## ura5 (Orotate phosphoribosyltransferase), Schizosaccharomyces pombe

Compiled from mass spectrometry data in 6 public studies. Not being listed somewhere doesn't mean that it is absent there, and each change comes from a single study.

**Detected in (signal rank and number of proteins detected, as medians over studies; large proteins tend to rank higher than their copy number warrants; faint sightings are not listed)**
• cultured cells; rank 450 of 1800 (4 studies, 410 to 660)

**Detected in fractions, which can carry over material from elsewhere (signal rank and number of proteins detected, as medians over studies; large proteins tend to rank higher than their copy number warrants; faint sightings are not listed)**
• cultured cells, culture medium; rank 760 of 2800 (1 study)

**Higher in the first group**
• culture medium of Schizosaccharomyces pombe cells grown in defined synthetic medium for 12 h; phosphate starvation for 12 h vs phosphate-replete medium: 3.9-fold (n=3)

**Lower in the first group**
• Schizosaccharomyces pombe whole-cell lysates; phosphate-free medium for 4 h vs before starvation: 1.4-fold
• Schizosaccharomyces pombe whole-cell lysates; phosphate-free medium for 8 h vs before starvation: 1.6-fold
• Schizosaccharomyces pombe whole-cell lysates; phosphate-free medium for 12 h vs before starvation: 1.7-fold
• Schizosaccharomyces pombe whole-cell lysates; phosphate-free medium for 24 h vs before starvation: 1.6-fold